**Atg3 – Autophagy-related protein 3, Drosophila melanogaster**

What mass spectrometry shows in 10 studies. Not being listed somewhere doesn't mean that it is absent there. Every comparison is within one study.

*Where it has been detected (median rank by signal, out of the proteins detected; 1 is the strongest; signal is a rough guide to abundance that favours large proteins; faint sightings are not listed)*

- S2R+ cells | no. 1300 of 4200 (1 study)
- head | no. 2000 of 5300 (3 studies, 1400 to 2000)
- testis | no. 2300 of 5700 (1 study)
- prepupa | no. 3100 of 6900 (1 study)

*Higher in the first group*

- P. entomophila infection (16 h) vs uninfected [dissected guts of adult male Drosophila melanogaster]: 2.6× (n=5)
- P. entomophila infection (16 h) vs uninfected [dissected guts of adult female Drosophila melanogaster]: 3.7× (n=5)

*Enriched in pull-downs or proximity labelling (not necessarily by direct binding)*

- cytosolic V5-TurboID vs lacZ without TurboID [NeutrAvidin pull-downs of biotinylated proteins from fat body of Drosophila melanogaster larvae 6 h after wing imaginal disc ablation]: quantified only in cytosolic V5-TurboID (n=3)
- cytosolic V5-TurboID vs lacZ without TurboID [NeutrAvidin pull-downs of biotinylated proteins from fat body of Drosophila melanogaster larvae 0 h after wing imaginal disc ablation]: quantified only in cytosolic V5-TurboID (n=3)
- cytosolic V5-TurboID vs lacZ without TurboID [NeutrAvidin pull-downs of biotinylated proteins from fat body of non-ablated Drosophila melanogaster larvae, sampled at the 0 h time point]: quantified only in cytosolic V5-TurboID (n=3)
- detour:GFP pull-down vs GFP alone [anti-GFP pull-downs from Drosophila S2 cells vs anti-GFP pull-downs from Drosophila S2 cells expressing GFP]: quantified only in detour:GFP (n=3)
- Cmb:GFP with GFP nanobody-TurboID vs flies without Cmb:GFP [streptavidin pull-downs from testes lysates of Drosophila expressing GFP nanobody-TurboID]: quantified only in Cmb:GFP (n=3)